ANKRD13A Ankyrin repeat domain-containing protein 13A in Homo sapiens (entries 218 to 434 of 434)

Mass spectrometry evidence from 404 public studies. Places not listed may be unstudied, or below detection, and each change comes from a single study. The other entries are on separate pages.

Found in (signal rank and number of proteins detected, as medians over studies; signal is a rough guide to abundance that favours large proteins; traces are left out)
* OV81.2 cells — #4300 of 7200 (1 study)
* liver endothelial cells — #4600 of 8400 (1 study)
* cholangiocytes — #4400 of 7500 (1 study)
* HEK293 Flp-In cells — #4700 of 8400 (1 study)
* melanoma — #4400 of 7400 (2 studies)
* anterior lens capsule — #3800 of 5500 (1 study)
* pancreatic tumor — #4700 of 8200 (2 studies, 4100 to 5300)
* JeKo-1 cells — #3800 of 5500 (1 study)
* Merkel cell carcinoma xenograft tumor (Homo sapiens with Mus musculus) — #5300 of 11000 (1 study)
* LM2 cells — #4400 of 7400 (1 study)
* NCI-H660 cells — #5000 of 9500 (1 study)
* SKOV3-IP1 cells — #4100 of 6300 (1 study)
* A375R cells — #3900 of 5600 (1 study)
* colorectal tumor — #5200 of 10000 (1 study)
* Flp-In T-REx 293 cells — #4800 of 8300 (1 study)
* OPM-2 cells — #4800 of 8100 (1 study)
* midbrain organoids — #4200 of 6300 (1 study)
* HEK293T cells — #4700 of 8000 (8 studies, middle half 4200 to 5300)
* HAP1 cells — #4600 of 7600 (5 studies, 4400 to 5700)
* cultured breast cell line — #4400 of 6900 (1 study)
* H460 cells — #4300 of 6500 (1 study)
* MCF7 cells — #4400 of 6700 (2 studies, 4200 to 4600)
* SK-MEL-28 cells — #5500 of 11000 (1 study)
* LP-1 cells — #4800 of 8100 (1 study)
* endothelial colony forming cells — #4900 of 8300 (1 study)
* osteoblasts — #4500 of 7100 (1 study)
* microglia — #4600 of 7200 (1 study)
* kidney cortex — #4200 of 6200 (1 study)
* Kasumi-1 cells — #4100 of 5900 (1 study)
* cerebral organoids — #4600 of 7300 (2 studies, 4500 to 4700)
* exocrine pancreas — #4400 of 6700 (1 study)
* CD8+ CAR-T cells — #4300 of 6400 (1 study)
* 22Rv1 cells — #4600 of 7300 (1 study)
* PANC-1 cells — #4600 of 7200 (2 studies, 4000 to 5300)
* embryoid bodies — #5200 of 9000 (1 study)
* iPSC-derived neural cells — #5000 of 8300 (1 study)
* ovarian tumor — #4900 of 8100 (2 studies, 4500 to 5400)
* A375 cells — #4300 of 6200 (3 studies, 3600 to 5600)
* BT-549 cells — #4600 of 7000 (3 studies, 3100 to 5100)
* SH-SY5Y cells — #5100 of 8700 (5 studies, 3700 to 6200)
* cardiac endothelial cells — #5100 of 8400 (1 study)
* embryonic stem cells — #5300 of 9000 (1 study)
* SW1463 cells — #5100 of 8600 (1 study)
* cancer cell lines — #4500 of 6600 (1 study)
* osteosarcoma cells — #4700 of 7100 (1 study)
* medulloblastoma — #5000 of 8200 (1 study)
* blood outgrowth endothelial cells — #5100 of 8300 (1 study)
* lung endothelial cells — #5200 of 8500 (1 study)
* medulloblastoma tumor — #5100 of 8300 (1 study)
* kidney endothelial cells — #5200 of 8500 (1 study)
* HEK293 cells — #5200 of 8500 (8 studies, middle half 4800 to 5200)
* prostate cancer cells — #5500 of 9600 (1 study)
* U2OS cells — #4600 of 6700 (3 studies, 4500 to 6700)
* MCF10A cells — #4900 of 7400 (3 studies, 4300 to 5600)
* HaCaT cells — #5400 of 9000 (2 studies, 5200 to 5600)
* prostate cancer organoids — #4800 of 7100 (1 study)
* HUVEC — #5400 of 8900 (2 studies, 5000 to 5700)
* brain endothelial cells — #5200 of 8500 (1 study)
* articular chondrocytes — #4800 of 7200 (1 study)
* Ewing sarcoma cells — #4900 of 7300 (1 study)
* COR-L24 cells — #5300 of 8500 (1 study)
* MFM223 and MDA-MB-231 cells — #4800 of 6900 (1 study)
* breast — #4900 of 7300 (1 study)
* metastatic pancreatic ductal adenocarcinoma tumor — #4800 of 7000 (1 study)
* iPSC-derived cardiomyocytes — #5400 of 8800 (2 studies, 4100 to 6700)
* iPSC-derived retinal pigment epithelium — #5000 of 7600 (1 study)
* JJN-3 cells — #5300 of 8400 (1 study)
* MEG-01 cells — #5000 of 7400 (1 study)
* Huh7 cells — #6000 of 10000 (2 studies, 5300 to 6600)
* HCT116 cells — #5100 of 7400 (3 studies, 4300 to 5500)
* LS180 cells — #6300 of 11000 (1 study)
* prefrontal cortex — #5600 of 8500 (1 study)
* aortic endothelial cells — #5600 of 8600 (1 study)
* SW620 cells — #5500 of 7900 (1 study)
* OVCAR-3 cells — #5800 of 8700 (2 studies, 5000 to 6600)
* DLD-1 cells — #6200 of 9300 (2 studies, 5800 to 6500)
* HepG2 cells — #6100 of 8900 (2 studies, 5600 to 6500)
* T-REx-293 cells — #6200 of 8900 (1 study)

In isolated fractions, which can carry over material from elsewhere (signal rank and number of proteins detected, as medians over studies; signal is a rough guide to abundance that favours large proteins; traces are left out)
* brain white matter, myelin — #240 of 4600 (1 study)
* SHEP21N cells, membranes — #400 of 3200 (1 study)
* P493-6 cells, membranes — #740 of 2700 (1 study)
* N/TERT keratinocytes, cell surface — #830 of 2800 (1 study)
* fibroblasts, cytosol — #1300 of 6100 (1 study)
* fibroblasts, cytosol (Homo sapiens with Murine respirovirus) — #1300 of 5900 (1 study)
* IMR-90 cells, soluble fraction — #1700 of 7100 (1 study)

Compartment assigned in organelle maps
* cytosol (UniProt gives cell membrane and late endosome) — U2OS cells, NCI-H2009 cells, NCI-H727 cells, HFFF2 cells, HEK293 cells, SGBS preadipocytes
* cytoplasm (UniProt gives cell membrane and late endosome) — MRC-5 cells, fibroblasts

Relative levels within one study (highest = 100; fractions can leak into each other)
* pleura cancer cell lines 100, prostate cancer cell lines 56, kidney cancer cell lines 55, haematopoietic and lymphoid cancer cell lines 46, down to autonomic ganglia cancer cell lines 20
* BT-20 cells 100, HCC38 cells 47, MDA-MB-157 cells 38, HCC1419 cells 38, down to CAL-51 cells 25
* MDA-MB-231 cells 100, HCC1937 cells 98, SUM185PE cells 74, MDA-MB-468 cells 70, down to HCC1599 cells 56
* Kupffer cells 100, hepatic stellate cells 62, liver sinusoidal endothelial cells 10
* foreskin fibroblasts 100, embryoid bodies 14, induced pluripotent stem cells 14
* foreskin fibroblasts 100, embryoid bodies 28, embryonic stem cells 25
* foreskin fibroblasts 100, embryoid bodies 36, embryonic stem cells 31
* ML-2 cells 100, ME-1 cells 85, EOL-1 cells 69, OCI-AML5 cells 68, down to MM6 cells 20
* fractions of trophectoderm stem cells: extracellular vesicles 100, whole 48
* RPE1 cells 100, HEK293T cells 32, U2OS cells 22, HCT116 cells 22
* NCI-H1975 cells 100, BLM cells 69, SK-MEL-147 cells 61, A431 cells 61, down to SK-MEL-2 cells 13
* Panc 10.05 cells 100, PANC-1 cells 21, AsPC-1 cells 11, MIA PaCa-2 cells 9, down to HPAC cells 4
* RKO cells 100, GAMG cells 97, Jurkat cells 96, HEK293 cells 68, down to MCF7 cells 6
* MOLM-16 cells 100, NOMO-1 cells 64, K562 cells 39

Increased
* term vs second trimester gestation — extracellular vesicles isolated from human amniotic fluid — 2.7-fold (n=6)
* DZNep vs vehicle, mock-infected — primary normal human bronchial epithelial cells (NHBE) grown in culture — 1.5-fold (n=6)
* 14 days of differentiation (PBS) vs undifferentiated — human neural stem cells differentiated in culture for 14 days vs human neural stem cells in culture — 1.8-fold (n=3)
* DFX (iron chelator) treatment vs untreated — human HepG2 cells — 2.8-fold (n=3)
* venetoclax-azacitidine resistant subline vs parental — human HL-60 acute myeloid leukemia cells — 1.7-fold (n=4)
* NCGC-6782 (1 µM, 24 h) vs DMSO — human HT-1080 cells — 2.7-fold (n=4)
* ionizing radiation-induced senescence vs proliferating cells — human hTERT RPE-1 retinal pigment epithelial cells — 2.1-fold (n=4)
* induced hepatocytes vs iPSCs, both control — induced hepatocytes differentiated from human iPSCs in culture vs human induced pluripotent stem cells — 3.6-fold (n=5)
* Ngn2-induced neurons (18 days) vs hiPSCs — human hiPSC-derived Ngn2-induced neurons vs human hiPSCs — 3.5-fold (n=2)
* day 1 vs day 0 of neuronal differentiation — H9 human embryonic stem cells differentiating into induced neurons by NGN2 induction — 1.5-fold (n=2)
* day 2 vs day 0 of neuronal differentiation — H9 human embryonic stem cells differentiating into induced neurons by NGN2 induction — 2.3-fold (n=2)
* day 4 vs day 0 of neuronal differentiation — H9 human embryonic stem cells differentiating into induced neurons by NGN2 induction — 2.7-fold (n=2)
* day 6 vs day 0 of neuronal differentiation — H9 human embryonic stem cells differentiating into induced neurons by NGN2 induction — 2.8-fold (n=2); this study has 3 more such comparisons
* day 7 of neuronal induction vs undifferentiated iPSCs — human iPSC-derived cells carrying doxycycline-inducible NGN2, cultured feeder-free — 7.5-fold (n=3)
* day 14 of neuronal induction vs undifferentiated iPSCs — human iPSC-derived cells carrying doxycycline-inducible NGN2, cultured feeder-free — 5.8-fold (n=3)
* day 60 vs day 5 of maturation, wild type — human iPSC-derived cardiomyocytes — 2.9-fold (n=3)
* iPSC-derived endothelial cells (day 21) vs undifferentiated iPSCs — human iPSC-derived endothelial cells vs human induced pluripotent stem cells — 2.5-fold (n=3)
* day 17 of differentiation vs day 0 — human induced pluripotent stem cells differentiated into keratinocytes in culture — 2.3-fold (n=5)
* day 3 of neuronal differentiation vs undifferentiated iPSCs — human KOLF2.1J iPSCs differentiated into neurons in culture — 4-fold (n=5)
* day 7 of neuronal differentiation vs undifferentiated iPSCs — human KOLF2.1J iPSCs differentiated into neurons in culture — 8.3-fold (n=5)
* day 10 of neuronal differentiation vs undifferentiated iPSCs — human KOLF2.1J iPSCs differentiated into neurons in culture — 11-fold (n=5)
* day 14 of neuronal differentiation vs undifferentiated iPSCs — human KOLF2.1J iPSCs differentiated into neurons in culture — 8.9-fold (n=5); this study has 2 more such comparisons
* day 4 of differentiation vs day 0 iPSCs — human Ff-I01 iPSCs differentiated into hepatocyte-like cells in 2D culture — 2.1-fold (n=2)
* day 13 of differentiation vs day 0 iPSCs — human Ff-I01 iPSCs differentiated into hepatocyte-like cells in 2D culture — 1.7-fold (n=3)
* day 17 of differentiation vs day 0 iPSCs — human Ff-I01 iPSCs differentiated into hepatocyte-like cells in 2D culture — 2.2-fold (n=2)
* day 21 of differentiation vs day 0 iPSCs — human Ff-I01 iPSCs differentiated into hepatocyte-like cells in 2D culture — 3.3-fold (n=3)
* apical-out suspension culture vs Matrigel culture, both in differentiation medium for 6 days — human jejunal enteroids derived from adult stem cells — 2.8-fold (n=4)
* lymphocyte-rich hepatocellular carcinoma vs adjacent normal tissue — formalin-fixed paraffin-embedded liver tissue from patients with hepatocellular carcinoma — 1.7-fold (n=13)
* day 15 of differentiation vs day 0, wild type — human LUHMES cells differentiated towards neurons in culture — 3.5-fold (n=3)
* palbociclib (7 days) vs DMSO, in serum-containing medium — human MDA-MB-231 breast cancer cells — 1.3-fold (n=2)
* radioresistant OE33R vs parental radiosensitive OE33P — human OE33 oesophageal adenocarcinoma cells — 1.6-fold (n=4)
* sotorasib (3 days) vs DMSO — human pancreatic ductal adenocarcinoma cells — 1.7-fold (n=3)
* day 8 vs day 0 of neuronal induction, 2D culture — human ReNcell neural stem cells differentiated into neurons — 1.3-fold (n=2)
* day 3 vs day 0 of neuronal induction, 3D culture — human ReNcell neural stem cells differentiated into neurons — 1.5-fold (n=2)
* day 8 vs day 0 of neuronal induction, 3D culture — human ReNcell neural stem cells differentiated into neurons — 1.5-fold (n=2)
* day 18 vs day 0 of neuronal induction, 3D culture — human ReNcell neural stem cells differentiated into neurons — 1.4-fold (n=2)
* 12 h after enzymatic dissociation vs undissociated monolayer — human induced pluripotent stem cell-derived retinal pigment epithelium monolayers — 1.3-fold (n=3)
* 48 h after enzymatic dissociation vs undissociated monolayer — human induced pluripotent stem cell-derived retinal pigment epithelium monolayers — 1.4-fold (n=3)
* palbociclib alone (enlarged) vs palbociclib plus Torin1 for 6 days — human RPE1 cells arrested in G1 with palbociclib — 2.2-fold (n=3)
* enlarged cells vs contact-inhibited cells, both in palbociclib for 6 days — human RPE1 cells arrested in G1 with palbociclib — 1.6-fold (n=3)
* differentiated vs undifferentiated, wild type — human SH-SY5Y neuroblastoma cells — 1.8-fold (n=3)
* FT671 vs DMSO, undifferentiated — human SH-SY5Y neuroblastoma cells — 1.8-fold (n=3)
* 500 nM decitabine vs untreated — human SKOV3-IP1 ovarian cancer cells — 1.8-fold (n=3)
* periprosthetic joint infection vs non-infectious arthroplasty failure — sonicate fluid from arthroplasty components removed at revision surgery from people — 4.5-fold (n=24)
* MZ1-resistant vs parental — human SUM159 breast cancer cells — 1.8-fold (n=4)
* 2% DMSO vs N2B27 medium without DMSO — human naive pluripotent stem cells differentiated in 2D culture toward trophectoderm — 2.1-fold

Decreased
* 22Rv1 prostate cancer cells vs benign RWPE-1 cells, both in MEM — human 22Rv1 prostate cancer cells vs human RWPE-1 benign prostate epithelial cells — 3.9-fold (n=3)
* dBET6-resistant vs parental — human A1847 ovarian cancer cells — 1.7-fold (n=4)
* thalidomide-degrader-resistant vs parental — human A1847 ovarian cancer cells — 1.7-fold (n=4)
* EBV infection (2 days) vs uninfected — primary B cells isolated from human peripheral blood and cultured — 1.6-fold (n=3)
* EBV infection (4 days) vs uninfected — primary B cells isolated from human peripheral blood and cultured — 1.9-fold (n=3)
* EBV infection (7 days) vs uninfected — primary B cells isolated from human peripheral blood and cultured — 1.7-fold (n=3)
* EBV infection (14 days) vs uninfected — primary B cells isolated from human peripheral blood and cultured — 1.8-fold (n=3)
* EBV infection (28 days) vs uninfected — primary B cells isolated from human peripheral blood and cultured — 1.9-fold (n=3)
* everolimus vs DMSO — CT5-3hTERT cancer-associated fibroblast spheroids — 2.3-fold (n=3)
* luminespib vs DMSO — CT5-3hTERT cancer-associated fibroblast spheroids — 2.1-fold (n=3)
* omipalisib vs DMSO — CT5-3hTERT cancer-associated fibroblast spheroids — 3-fold (n=3)
* covalent PIN1 inhibitor CL41 vs DMSO — cultured human cells — 1.4-fold (n=2)
* covalent PIN1 inhibitor CL71 vs DMSO — cultured human cells — 1.3-fold (n=2)
* rosiglitazone vs solvent control — adipocytes differentiated in culture from stromal vascular fraction cells of human subcutaneous adipose tissue — 1.8-fold (n=7)
* chronic heat stress 39 °C for 1 day vs 37 °C, wild type — human HEK293T cells — 1.5-fold (n=3)
* MG132 vs DMSO in cysteine-free medium — human HEK293T cells — 1.9-fold (n=4)
* MLN4924 vs DMSO in cysteine-free medium — human HEK293T cells — 1.6-fold (n=4)
* HCMV infection (48 h) vs mock, in wild-type cells — human HFF-1 foreskin fibroblasts — 2.2-fold (n=4)
* HCMV infection (72 h) vs mock, in wild-type cells — human HFF-1 foreskin fibroblasts — 2.5-fold (n=4)
* HCMV infection (48 h) vs mock, in ZAP knockout cells — human HFF-1 foreskin fibroblasts — 1.8-fold (n=4)
* HCMV infection (72 h) vs mock, in ZAP knockout cells — human HFF-1 foreskin fibroblasts — 2.6-fold (n=4)
* RSL3 vs vehicle (DMSO) — human HT-1080 fibrosarcoma cells — 1.5-fold (n=3)
* 10 µM DUBTAC A1 (48 h) vs DMSO — human Huh7 cells — 2.1-fold (n=3)
* iPSC 201B7 vs parental dermal fibroblasts — human induced pluripotent stem cells 201B7 vs human dermal fibroblasts HDF1388 in culture — 13-fold (n=3)
* imatinib-resistant ImR vs parental K562, both drug-free — human K562 chronic myeloid leukemia cells and their imatinib-resistant derivative ImR — 1.4-fold (n=4)
* differentiation day 1 (24 h) vs proliferating myoblasts (day -1) — immortalized human KM155C25 skeletal muscle satellite cells — 1.4-fold (n=3)
* differentiation day 2 (48 h) vs proliferating myoblasts (day -1) — immortalized human KM155C25 skeletal muscle satellite cells — 1.5-fold (n=3)
* differentiation day 3 (72 h) vs proliferating myoblasts (day -1) — immortalized human KM155C25 skeletal muscle satellite cells — 1.6-fold (n=3)
* differentiation day 4 (96 h) vs proliferating myoblasts (day -1) — immortalized human KM155C25 skeletal muscle satellite cells — 1.9-fold (n=3)
* LNCaP prostate cancer cells vs benign RWPE-1 cells, both in MEM — human LNCaP prostate cancer cells vs human RWPE-1 benign prostate epithelial cells — 3.2-fold (n=3)
* 10 nM R1881 vs ethanol vehicle — human LNCaP cells grown in charcoal-stripped serum medium — 2.1-fold (n=3)
* M1 macrophages vs monocytes — monocyte-derived myeloid cells from healthy human blood donors vs monocytes from healthy human blood donors — 2.3-fold (n=3)
* CAF-induced MDSC vs immature dendritic cells — monocyte-derived myeloid cells from healthy human blood donors — 1.8-fold (n=3)
* day 10 vs day 1 of differentiation, without IGF1 — primary human myotubes differentiated in culture from skeletal muscle myoblasts in serum-free medium — 1.8-fold (n=4)
* day 10 vs day 1 of differentiation, with IGF1 — primary human myotubes differentiated in culture from skeletal muscle myoblasts in serum-free medium — 2.8-fold (n=4)
* day 59 duct-like organoids vs day 13 pancreatic progenitors — pancreatic cells differentiated in vitro from human embryonic stem cell line HUES8 — 1.3-fold (n=3)
* PC3 prostate cancer cells vs benign RWPE-1 cells, both in MEM — human PC3 prostate cancer cells vs human RWPE-1 benign prostate epithelial cells — 1.7-fold (n=3)
* KSFM vs MEM culture medium in RWPE-1 cells — human RWPE-1 benign prostate epithelial cells — 1.8-fold (n=3)
* 10 µM TBBPA vs DMSO (4 days) — in vitro differentiated human SGBS adipocytes — 1.6-fold (n=4)
* 10 µM TBBPA vs DMSO (8 days) — in vitro differentiated human SGBS adipocytes — 2.5-fold (n=4)
* 10 µM TCBPA vs DMSO (8 days) — in vitro differentiated human SGBS adipocytes — 1.8-fold (n=4)

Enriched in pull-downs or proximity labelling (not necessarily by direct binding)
* GRA35-HA pull-down vs untagged control pull-down — anti-HA pull-downs from human foreskin fibroblasts infected with Toxoplasma gondii — 6-fold (n=4)
* SLC6A8 wild-type pull-down vs GFP alone — Strep-Tactin pull-downs from human HEK293 Jump-In cells expressing Strep-HA tagged bait — quantified only in SLC6A8 WT (n=2)
* ubiquitin pull-down vs empty beads — Strep-Tactin pull-downs from human HEK293T cell lysate — 220-fold (n=3)
* Strep-tagged ubiquitin pull-down vs empty beads — Strep-Tactin pull-downs from human HEK293T whole cell extract — quantified only in Ub wild type (n=3)
* wild-type ZFP36L1-APEX2 pull-down vs GFP-APEX2 control — streptavidin pull-downs of APEX2-labelled proteins from human HEK293T cells expressing APEX2 fusion constructs — 2-fold (n=3)
* Flag-UBL3 pull-down vs Flag-UBL3 C113/114A mutant pull-down — anti-FLAG pull-downs from human MDA-MB-231 cells — quantified only in Flag-UBL3 (n=3)
* HA-tagged wild-type ClC-5 pull-down vs control pull-down — anti-HA pull-downs from human renal proximal tubule epithelial cells with CLCN5 deleted — 2.6-fold (n=3)
* LAMTOR1-GFP pull-down vs GFP alone, in USP32 wild-type cells — GFP-Trap pull-downs from transfected human RPE-1 cells — 23-fold (n=3)
* OP-1 probe (10 µM) vs null probe (20 µM) — biotin-azide Neutravidin pull-downs of photo-crosslinked probe-labelled proteins from human SJSA-1 cells — quantified only in OP-1 probe (n=4)
* PP-2 probe (5 µM) vs null probe (20 µM) — biotin-azide Neutravidin pull-downs of photo-crosslinked probe-labelled proteins from human SJSA-1 cells — quantified only in PP-2 probe (n=4)
* probe PP-2 vs parent compound without probe — biotin-neutravidin enrichments of photo-crosslinked, clicked proteins from human SJSA-1 osteosarcoma cells — quantified only in probe (n=4)

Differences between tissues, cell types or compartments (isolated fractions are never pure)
* cancer-associated fibroblasts vs cancer cell lines — Homo sapiens — 5.5-fold higher (n=3)
* nucleus vs cytosol, resting cells — Homo sapiens CD4+ T cells — 2.7-fold lower (n=3)
* membrane/organelle fraction vs cytosol, resting cells — Homo sapiens CD4+ T cells — 1.8-fold lower (n=3)
* cultured fibroblasts vs cultured keratinocytes — Homo sapiens — 2.9-fold higher (n=5)
* fibroblasts vs iPSCs — Homo sapiens — 7.3-fold higher (n=3)
* foreskin fibroblasts vs H9 embryonic stem cells — Homo sapiens — 3.8-fold higher (n=3)
* foreskin fibroblasts vs HS980 embryonic stem cells — Homo sapiens — 3.2-fold higher (n=3)
* hepatic stellate cells vs hepatocytes — Homo sapiens — quantified only in Stellate cells (n=3)
* neurites vs somata, wild-type ZNF804A — Homo sapiens iPSC-derived cortical neurons — 2.7-fold higher (n=5)
* 30,000 g pellet vs 10,000 g pellet — extracellular vesicles from conditioned medium of human Jurkat cells — 1.9-fold higher (n=3)
* 100,000 g pellet vs 10,000 g pellet — extracellular vesicles from conditioned medium of human Jurkat cells — 1.9-fold higher (n=3)
* low-density vs normal-density neutrophils, both from G-CSF-treated donors — Homo sapiens — 2.1-fold lower (n=6)
* extracellular vesicles vs whole cell lysate — Homo sapiens trophectoderm stem cells — 2.2-fold higher (n=6)

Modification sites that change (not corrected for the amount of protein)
* K27 ubiquitination (GlyGly on lysine) (Q8IZ07): CSK inhibitor (5 min) vs DMSO — human TMD8 B-cell lymphoma cells — 2.3-fold higher (n=2)
* S248 phosphorylation (Q8IZ07): 30 min anti-IgM stimulation vs unstimulated, both with DMSO solvent — human BL-2 Burkitt lymphoma cells — 3.6-fold higher (n=2)
* S586 phosphorylation (Q8IZ07): CRP-XL (10 µg/ml, 5 min) vs resting — washed blood platelets from healthy adult volunteers — 5.9-fold higher (n=5)
* T212 phosphorylation (Q8IZ07): 10% serum (10 min) vs untreated — human cardiac myocytes (HCM) in culture — 7.2-fold lower (n=4)
* T212 phosphorylation (Q8IZ07): 10% serum (10 min) vs untreated — human HaCaT cells — 7-fold higher (n=4)